**CLASP2 (CLIP-associating protein 2) in Homo sapiens (entries 1 to 262 of 787)**

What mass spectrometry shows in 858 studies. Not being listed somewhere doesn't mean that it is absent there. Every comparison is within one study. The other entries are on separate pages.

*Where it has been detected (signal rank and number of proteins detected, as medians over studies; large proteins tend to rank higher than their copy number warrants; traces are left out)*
* iPSC-derived neural cells	#270 of 8300 (1 study)
* hippocampal graft (Homo sapiens with Mus musculus)	#360 of 7600 (1 study)
* K029A cells	#350 of 6600 (1 study)
* iPSC-derived neuronal cells	#390 of 7600 (1 study)
* JJN-3 cells	#560 of 8400 (1 study)
* NCI-H929 cells	#560 of 8500 (1 study)
* NALM-6 cells	#560 of 8100 (1 study)
* MelJuSo cells	#540 of 6700 (1 study)
* brain organoids (Homo sapiens with Oropouche virus)	#500 of 5200 (1 study)
* urothelial cells (Homo sapiens with BK polyomavirus)	#640 of 7500 (1 study)
* Mono-Mac-6 cells	#590 of 6000 (1 study)
* cortical organoids	#530 of 4900 (4 studies, 180 to 1400)
* midbrain organoids	#510 of 4400 (2 studies, 410 to 600)
* urothelial cells	#690 of 7500 (1 study)
* THP-1 macrophages (Homo sapiens with Vaccinia virus)	#710 of 7200 (1 study)
* iPSC-derived retinal pigment epithelium	#740 of 7600 (1 study)
* MM6 cells	#660 of 5900 (1 study)
* MDA-MB-231-LM2 cells	#650 of 5600 (1 study)
* LPS141 cells	#720 of 6600 (1 study)
* medulloblastoma tumor	#810 of 8300 (1 study)
* substantia nigra	#620 of 4800 (3 studies, 560 to 1000)
* entorhinal cortex	#630 of 4800 (1 study)
* D283 Med cells	#890 of 9600 (1 study)
* EOL-1 cells	#720 of 5900 (1 study)
* pheochromocytoma cells	#580 of 3600 (1 study)
* NCI-H1568 cells	#840 of 7200 (1 study)
* KBM-7 cells	#890 of 7500 (1 study)
* MOLT-4 cells	#770 of 5600 (2 studies, 600 to 940)
* renal proximal tubular epithelial cells	#910 of 7500 (1 study)
* medulloblastoma	#930 of 7700 (2 studies, 780 to 1100)
* renal proximal tubular epithelial cells (Homo sapiens with BK polyomavirus)	#920 of 7500 (1 study)
* hippocampus	#690 of 4100 (4 studies, 440 to 2200)
* fibroblasts (Homo sapiens with Murine respirovirus)	#940 of 7300 (1 study)
* cancer cell lines	#960 of 7300 (1 study)
* ovarian clear cell carcinoma cells	#880 of 6100 (1 study)
* brain	#760 of 4500 (4 studies, 400 to 1400)
* ML-2 cells	#880 of 5800 (1 study)
* retinal pigment epithelium	#980 of 7100 (1 study)
* A549-hACE2 cells (Homo sapiens with Severe acute respiratory syndrome coronavirus 2)	#960 of 6700 (1 study)
* RC-K8 cells	#1100 of 7800 (1 study)
* giant cell tumor of bone cells	#1000 of 7000 (1 study)
* PL-21 cells	#940 of 5700 (1 study)
* A549-hACE2 cells	#1000 of 6700 (1 study)
* cerebral cortex	#920 of 5500 (5 studies, 520 to 2200)
* temporal cortex	#870 of 4800 (2 studies, 740 to 990)
* MAST109 cells	#1200 of 8700 (1 study)
* GSC456 glioblastoma stem cells	#1100 of 7000 (1 study)
* HLE-B3 cells	#890 of 4600 (1 study)
* cultured breast cell line	#1100 of 6900 (1 study)
* OCI-AML2 cells	#1100 of 6100 (1 study)
* glioblastoma tumor	#780 of 3100 (1 study)
* iPSC-derived cortical neurons	#1000 of 5500 (2 studies, 230 to 1800)
* MEL202 R625G-DEG cells	#1200 of 7900 (1 study)
* SIG-M5 cells	#1100 of 5800 (1 study)
* white matter	#720 of 2600 (5 studies, 260 to 1300)
* dorsolateral prefrontal cortex	#780 of 2800 (1 study)
* SKM-1 cells	#1200 of 6000 (1 study)
* bone marrow mesenchymal stem cells	#1200 of 7100 (1 study)
* tumor	#1200 of 6200 (1 study)
* occipital cortex	#920 of 3800 (1 study)
* TEX cells	#1200 of 6800 (1 study)
* induced neurons	#1200 of 5900 (5 studies, 350 to 1300)
* SK-MEL-28 cells	#1600 of 11000 (1 study)
* HCCLM3 cells	#1200 of 5800 (1 study)
* KCNR cells	#1400 of 8700 (1 study)
* LNCaP AI cells	#1300 of 6700 (1 study)
* iPSC-derived neurons	#1300 of 6900 (5 studies, 440 to 2000)
* cerebellum	#950 of 3700 (5 studies, 440 to 1600)
* parietal cortex	#950 of 3700 (1 study)
* RS4;11 cells	#1200 of 5800 (1 study)
* T2 cells	#1100 of 4700 (1 study)
* kidney tubulointerstitium	#1300 of 6800 (1 study)
* OCI-AML3 cells	#1100 of 5100 (2 studies, 1100 to 1200)
* osteoblasts	#1400 of 7100 (1 study)
* Mast97 cells	#1500 of 8700 (1 study)
* HEL92.1.7 cells	#1200 of 5800 (1 study)
* iPSC-derived microglia	#1300 of 6700 (2 studies, 930 to 1700)
* OCI-AML5 cells	#1200 of 5900 (1 study)
* LS180 cells	#1700 of 11000 (1 study)
* osteosarcoma cells	#1400 of 7100 (1 study)
* pluripotent stem cell-derived neurons	#1100 of 4100 (1 study)
* skin-derived mast cells	#1100 of 4100 (1 study)
* NB4 cells	#1300 of 6000 (1 study)
* PLB-985 cells	#1300 of 5900 (1 study)
* sensorimotor cortex	#960 of 3200 (1 study)
* SET-2 cells	#1300 of 5900 (1 study)
* temporal lobe	#1100 of 3800 (1 study)
* HFFF2 cells	#1400 of 6700 (1 study)
* KG-1 cells	#1400 of 6000 (1 study)
* cardiac organoids	#1300 of 5200 (2 studies, 160 to 2400)
* Huh7 cells (Homo sapiens with MERS coronavirus)	#1500 of 6900 (1 study)
* frontal cortex	#1000 of 3500 (6 studies, 510 to 1800)
* middle temporal gyrus	#1000 of 3200 (1 study)
* Expi293F cells	#1000 of 3400 (1 study)
* THP-1 cells (Homo sapiens with Semliki Forest virus)	#1200 of 4900 (1 study)
* 1321N1 cells	#1900 of 11000 (1 study)
* glioblastoma cells	#1400 of 6400 (5 studies, 940 to 2600)
* Ewing sarcoma xenograft tumors (Homo sapiens with Mus musculus)	#1300 of 5600 (1 study)
* kidney tubular epithelial cells	#1700 of 9200 (1 study)
* SNU-C5 cells (Homo sapiens with Escherichia coli)	#1700 of 9100 (1 study)
* OCI-Ly1 cells	#1600 of 7900 (1 study)
* JeKo-1 cells	#1400 of 5500 (1 study)
* LM2 cells	#1600 of 7400 (1 study)
* SK-BR-3 cells	#1400 of 5700 (2 studies, 900 to 1900)
* pancreatic cancer cells	#1500 of 6300 (3 studies, 640 to 3300)
* 1BR3-hTERT cells	#1600 of 7400 (1 study)
* blood serum	#680 of 1300 (1 study)
* motor cortex	#1000 of 3000 (1 study)
* cortical plate	#950 of 2600 (1 study)
* cerebral organoids	#1400 of 5700 (8 studies, middle half 1100 to 1900)
* neurons	#1400 of 5800 (1 study)
* 143B cells	#1300 of 4500 (1 study)
* NB1 cells	#1800 of 8300 (2 studies, 520 to 3100)
* SH-SY5Y cells	#1700 of 7500 (13 studies, middle half 1000 to 2100)
* bone marrow plasma cells	#1400 of 4900 (2 studies, 1200 to 1500)
* soleus muscle	#1300 of 4700 (2 studies, 1100 to 1600)
* cortical neurons	#920 of 2200 (1 study)
* A549 cells (Homo sapiens with Influenza B virus)	#1400 of 5300 (1 study)
* ME-1 cells	#1500 of 5800 (1 study)
* HL-60 cells	#1500 of 5700 (3 studies, 610 to 2500)
* kidney tubules	#1400 of 5000 (1 study)
* iPSC-derived dopaminergic neurons	#1900 of 8800 (1 study)
* B cells	#1400 of 4900 (2 studies, 940 to 1900)
* T-ALL cells	#1700 of 7500 (1 study)
* KG-1a cells	#1600 of 6000 (1 study)
* Kasumi-1 cells	#1500 of 5000 (2 studies, 1400 to 1500)
* SNU-C5 cells	#1800 of 8000 (1 study)
* cerebellar cortex	#800 of 1500 (1 study)
* OVCAR-8 cells	#1700 of 6600 (1 study)
* perirhinal cortex	#1500 of 4900 (1 study)
* SD-1 cells	#1600 of 5700 (1 study)
* 293T cells (Homo sapiens with Severe acute respiratory syndrome coronavirus 2)	#1900 of 7600 (1 study)
* A2780 cells	#1800 of 7300 (3 studies, 1800 to 3100)
* MNT-1 cells	#1600 of 5800 (2 studies, 1500 to 1700)
* 293T cells	#1900 of 7600 (1 study)
* brainstem	#1400 of 4000 (1 study)
* double-positive cells	#1600 of 5800 (1 study)
* embryoid bodies	#1900 of 7200 (1 study)
* SUM159PT cells	#1600 of 5600 (5 studies, 950 to 3800)
* A549 cells (Homo sapiens with Severe acute respiratory syndrome coronavirus 2)	#1700 of 6000 (2 studies, 1600 to 1900)
* kidney cortex	#1700 of 6200 (1 study)
* A549 cells (Homo sapiens with Influenza A virus)	#1900 of 7100 (4 studies, 1600 to 4000)
* PSN1 cells	#2100 of 8900 (1 study)
* naive pluripotent stem cells	#1500 of 4300 (1 study)
* THP-1 cells	#1600 of 5100 (15 studies, middle half 1100 to 2000)
* WM239A cells	#1900 of 7200 (1 study)
* olfactory bulb	#1300 of 3000 (2 studies, 1000 to 1500)
* hTERT RPE-1 cells	#1900 of 7100 (3 studies, 1600 to 2800)
* U1 cells (Homo sapiens with Human immunodeficiency virus 1)	#1800 of 6400 (1 study)
* U937 cells	#1700 of 5800 (5 studies, 1100 to 2400)
* SNU-423 cells	#1900 of 6600 (1 study)
* prefrontal cortex	#940 of 1600 (3 studies, 420 to 980)
* medulla oblongata	#1300 of 2900 (1 study)
* prostate tumor orthograft (Homo sapiens with Mus musculus)	#1200 of 2700 (1 study)
* HFFF-TERT fibroblasts (Homo sapiens with Vaccinia virus)	#2000 of 6900 (2 studies, 1100 to 2800)
* T24 cells	#2100 of 7700 (2 studies, 1100 to 3000)
* KM12L4a cells	#1800 of 5600 (1 study)
* AsPC-1 cells	#1900 of 6700 (1 study)
* SEM cells	#2100 of 8100 (1 study)
* skeletal muscle fibers	#1200 of 2400 (2 studies, 900 to 1400)
* Huh7 cells	#2100 of 7600 (7 studies, 1300 to 3400)
* Flp-In T-REx 293 cells	#2200 of 8300 (1 study)
* luminal progenitor cells	#1800 of 5800 (1 study)
* Patu-T cells	#1200 of 2800 (1 study)
* HFFF-TERT fibroblasts	#2000 of 6900 (2 studies, 1100 to 2900)
* HD-MB03 cells	#1600 of 4300 (2 studies)
* CD34+ hematopoietic stem/progenitor cells	#2000 of 7000 (1 study)
* K562 cells	#1900 of 6200 (20 studies, middle half 1200 to 2500)
* UT-7 cells	#1800 of 5900 (1 study)
* pleura	#1800 of 5500 (1 study)
* Ramos cells	#1600 of 4500 (5 studies, 1600 to 2400)
* HFFF2 cells (Homo sapiens with Human betaherpesvirus 5)	#2000 of 6800 (1 study)
* fibroblasts	#2100 of 7300 (3 studies, 940 to 4700)
* MOLM-13 cells	#2100 of 7600 (2 studies, 1100 to 3200)
* CHP-212 cells	#1100 of 1900 (1 study)
* Hep3B2.1-7 cells	#2000 of 6600 (1 study)
* Huh7 cells (Homo sapiens with SARS coronavirus)	#2000 of 6500 (1 study)
* Huh7 cells (Homo sapiens with Severe acute respiratory syndrome coronavirus 2)	#2100 of 7600 (1 study)
* CHME3 cells	#1500 of 3800 (1 study)
* U2OS cells	#2000 of 6500 (14 studies, middle half 1700 to 2600)
* colorectal cancer organoids	#2000 of 6300 (2 studies, 1900 to 2100)
* placenta barrier model	#2100 of 7000 (1 study)
* HEK293T cells	#1900 of 5500 (42 studies, middle half 1200 to 2500)
* Jurkat cells	#2000 of 5900 (18 studies, middle half 1600 to 2100)
* induced pluripotent stem cells	#2200 of 7700 (15 studies, middle half 2000 to 3100)
* differentiated neural progenitor cells	#2000 of 5900 (1 study)
* right atrium	#1900 of 5200 (2 studies, 1400 to 2300)
* MDA-MB-468 cells	#2000 of 6200 (4 studies, 1100 to 2700)
* HFFF-TERT fibroblasts (Homo sapiens with Human betaherpesvirus 5)	#2200 of 7000 (2 studies, 1600 to 2800)
* TIG-3 cells	#2100 of 6700 (1 study)
* MO3.13 cells	#1300 of 2400 (2 studies, 610 to 2000)
* metastatic pancreatic ductal adenocarcinoma tumor	#2200 of 7000 (1 study)
* heart left ventricle	#2200 of 6800 (2 studies, 1900 to 2400)
* LOUCY cells	#1600 of 3600 (1 study)
* OCI cells	#1400 of 2900 (1 study)
* lymphoma cell lines	#2500 of 9100 (1 study)
* HUVEC-CS cells	#2000 of 5900 (1 study)
* HEK293T cells (Homo sapiens with Severe acute respiratory syndrome coronavirus 2)	#1900 of 5200 (1 study)
* MEG-01 cells	#2300 of 7300 (2 studies, 1800 to 2800)
* lentoid bodies	#2500 of 8700 (1 study)
* MDA-MB-231 cells	#2000 of 5700 (21 studies, middle half 1200 to 2400)
* LX-2 cells	#2300 of 7300 (2 studies, 2100 to 2500)
* differentiated neurons	#1500 of 3200 (1 study)
* A549 cells (Homo sapiens with Human adenovirus C serotype 5)	#2000 of 5600 (1 study)
* SUP-T1 cells	#1500 of 3100 (1 study)
* neural stem cells	#2500 of 8400 (2 studies, 2300 to 2800)
* endothelial colony forming cells	#2500 of 8300 (1 study)
* fibroblasts (Homo sapiens with human cytomegalovirus)	#2300 of 6600 (1 study)
* urothelial tumoroids	#1700 of 3800 (1 study)
* NCI-H838 cells	#1600 of 3100 (1 study)
* trophoblast stem cells	#2000 of 5200 (2 studies, 1400 to 2600)
* iPSC-derived astrocytes (Homo sapiens with JC polyomavirus)	#2400 of 7600 (1 study)
* HEL cells	#2100 of 5500 (1 study)
* PC-3 and PC-3M cells	#1400 of 2600 (1 study)
* SK-N-BE(2) cells	#2300 of 6600 (2 studies, 1900 to 2700)
* iPSC-derived midbrain dopaminergic neurons	#2300 of 6800 (2 studies, 2100 to 2500)
* MCF7 and T47D cells	#2400 of 7400 (1 study)
* KM12 cells	#2100 of 5500 (2 studies, 1600 to 2600)
* pancreatic neuroendocrine neoplasm	#2400 of 7000 (1 study)
* monocytes	#1800 of 3900 (1 study)
* HK-2 cells (Homo sapiens with Severe acute respiratory syndrome coronavirus 2)	#1900 of 4300 (1 study)
* peripheral blood mononuclear cells	#2200 of 6100 (4 studies, 1200 to 4300)
* Panc 10.05 cells	#2100 of 5500 (1 study)
* left ventricle	#2200 of 6100 (2 studies, 2100 to 2400)
* BT-549 cells	#2400 of 7000 (3 studies, 1400 to 2700)
* CA1 region of hippocampus	#2100 of 5300 (1 study)
* low-grade serous ovarian cancer cells	#1700 of 3400 (1 study)
* MIA PaCa-2 cells	#2300 of 6500 (4 studies, 1600 to 3700)
* PC-3 cells	#2400 of 6600 (8 studies, middle half 2100 to 3200)
* HEK293 cells	#2400 of 6500 (40 studies, middle half 1700 to 2700)
* high-grade glioma	#1700 of 3500 (2 studies, 1300 to 2100)
* T47D cells	#2200 of 5600 (5 studies, 960 to 3000)
* Hs 578T cells	#2200 of 5600 (2 studies, 2100 to 2300)
* HSB-2 cells	#1700 of 3300 (1 study)
* OPM-2 cells	#2600 of 8100 (1 study)
* H1299 cells	#2500 of 7300 (3 studies, 2000 to 2800)
* Caco-2 cells	#2400 of 6800 (3 studies, 1900 to 2800)
* mesangial cells	#2400 of 6800 (1 study)
* lymphoblastoid cells	#1800 of 3600 (2 studies, 1400 to 2100)
* monocyte-derived macrophages	#2200 of 5700 (5 studies, 1600 to 3300)
* HAP1 cells	#2500 of 7100 (10 studies, middle half 1700 to 3200)
* SW620 cells	#2400 of 6700 (4 studies, 1900 to 3100)
* A673 cells	#2300 of 5900 (2 studies, 1800 to 2700)
* U251 cells	#2400 of 6600 (2 studies, 2300 to 2600)
* MD55A3 cells	#2600 of 7700 (1 study)
* NT2-D1 cells	#2100 of 4800 (1 study)
* bladder cancer cell lines	#2100 of 4900 (1 study)
* SaOS-2 cells	#2500 of 7000 (1 study)
* OMM2.5 cells	#1700 of 3400 (1 study)
* UPMM3 cells	#1700 of 3200 (1 study)
* IGROV1 cells	#2200 of 5200 (1 study)
* stem cell-derived cerebral organoids	#2300 of 5600 (1 study)
* macrophages	#1800 of 3600 (2 studies, 1700 to 1900)
* nasal mucosa	#1900 of 4000 (1 study)
* H460 cells	#2500 of 6500 (1 study)
* skeletal muscle	#2000 of 4400 (4 studies, 1500 to 2600)
* cholangiocytes	#2700 of 7500 (1 study)
* SW1990 cells	#2600 of 7000 (1 study)
* dentate gyrus	#2200 of 4900 (1 study)
* Flp-In 293 cells	#2700 of 7700 (1 study)
* cultured cancer cells	#2900 of 8300 (1 study)
* U-87 MG cells	#2800 of 7900 (2 studies, 2400 to 3200)